At3g18410, NADH dehydrogenase [ubiquinone] 1 beta subcomplex subunit 10-B in Arabidopsis thaliana

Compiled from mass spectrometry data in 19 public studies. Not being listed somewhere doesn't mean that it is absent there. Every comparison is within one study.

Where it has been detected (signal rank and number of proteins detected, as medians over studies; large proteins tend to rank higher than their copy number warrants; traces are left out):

mature pollen: no. 410 of 3700 (1 study)
whole plant: no. 1700 of 4600 (4 studies, 1100 to 3000)
root: no. 2600 of 6600 (5 studies, 790 to 3700)
seedling: no. 2200 of 4700 (5 studies, 680 to 3400)
cultured cells: no. 2400 of 5100 (2 studies, 1500 to 3200)
seed: no. 3500 of 7800 (1 study)

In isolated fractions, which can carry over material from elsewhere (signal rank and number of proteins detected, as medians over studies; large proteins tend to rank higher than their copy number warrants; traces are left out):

root, plasma membrane: no. 780 of 4800 (1 study)

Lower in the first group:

Arabidopsis thaliana suspension cell cultures; phosphate vs phosphate-starved: 2.2× (n=4)